CUL4A CULLIN_2 domain-containing protein, Cavia porcellus [H0VA86]

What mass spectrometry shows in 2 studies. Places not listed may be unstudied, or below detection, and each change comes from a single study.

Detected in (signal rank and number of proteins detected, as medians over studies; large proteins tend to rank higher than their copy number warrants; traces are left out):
- retina; no. 880 of 6600 (1 study)
- choroid; no. 1700 of 6700 (1 study)
- sclera; no. 1800 of 6100 (1 study)

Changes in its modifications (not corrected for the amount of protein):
- S10 phosphorylation (XP_003477616.1): left ventricle free wall of guinea pig hearts; aortic constriction plus isoproterenol heart failure vs sham control: 1.9x higher (n=4)
- S10 phosphorylation (XP_003477616.1): left ventricle free wall of guinea pig hearts; SB p38 inhibitor treatment vs no inhibitor, both in aortic constriction plus isoproterenol heart failure: 2.8x lower (n=4)